## Gallus gallus ACTG1 (Actin, cytoplasmic 2)

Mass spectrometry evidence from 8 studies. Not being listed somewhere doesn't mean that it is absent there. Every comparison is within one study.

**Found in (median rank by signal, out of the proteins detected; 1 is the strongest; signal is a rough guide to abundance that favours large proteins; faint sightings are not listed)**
- DT40 cells | no. 1 of 4100 (1 study)
- DF-1 cells (Gallus gallus with Infectious bursal disease virus) | no. 1 of 2900 (1 study)
- skeletal muscle | no. 1 of 1000 (1 study)
- DF-1 cells | no. 9 of 2800 (1 study)
- liver | no. 8 of 1200 (1 study)
- egg vitelline membrane | no. 17 of 120 (1 study)
- breast muscle | no. 110 of 840 (2 studies, 110 to 120)
- blood plasma | no. 71 of 160 (1 study)
- upper beak epithelium | no. 430 of 1500 (1 study)
- egg tooth | no. 690 of 1400 (1 study)

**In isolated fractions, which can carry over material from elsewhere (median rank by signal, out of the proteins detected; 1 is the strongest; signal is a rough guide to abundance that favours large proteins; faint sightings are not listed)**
- DT40 cells, chromatin | no. 9 of 4200 (1 study)